GPD2, Glycerol-3-phosphate dehydrogenase, Chlorocebus sabaeus

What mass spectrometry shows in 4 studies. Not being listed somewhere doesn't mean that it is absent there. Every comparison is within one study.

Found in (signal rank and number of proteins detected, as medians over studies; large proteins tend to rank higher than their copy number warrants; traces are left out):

* COS-7 cells; rank 2000 of 7900 (1 study)
* Vero E6 cells (Chlorocebus sabaeus with Severe acute respiratory syndrome coronavirus 2); rank 2700 of 5300 (2 studies, 1500 to 3900)
* Vero E6 cells; rank 3500 of 5100 (2 studies, 2800 to 4200)